# Drosophila melanogaster EMC3, ER membrane protein complex subunit 3

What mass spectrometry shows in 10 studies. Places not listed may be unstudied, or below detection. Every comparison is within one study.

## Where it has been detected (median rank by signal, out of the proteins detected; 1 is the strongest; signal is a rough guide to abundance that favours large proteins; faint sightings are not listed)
larva — #1800 of 5100 (2 studies, 1600 to 2100)
testis — #2000 of 5700 (1 study)
S2R+ cells — #2100 of 4200 (1 study)
prepupa — #2800 of 6900 (1 study)
head — #3100 of 5300 (3 studies, 1300 to 3300)

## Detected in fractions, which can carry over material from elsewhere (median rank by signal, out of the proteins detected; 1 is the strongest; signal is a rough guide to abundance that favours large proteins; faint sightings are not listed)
L2-4 cells, soluble nuclear extract — #400 of 3800 (1 study)
S2 cells, lipid droplets — #610 of 4100 (1 study)
L2-4 cells, membranes — #630 of 3900 (1 study)
embryo, nucleus — #880 of 3600 (1 study)
L2-4 cells, final pellet — #900 of 3300 (1 study)
L2-4 cells, chromatin — #930 of 3400 (1 study)

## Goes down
POLγ exonuclease-deficient mtDNA mutator vs tamas wild-type control — whole third instar Drosophila melanogaster larvae — 1.6-fold (n=4)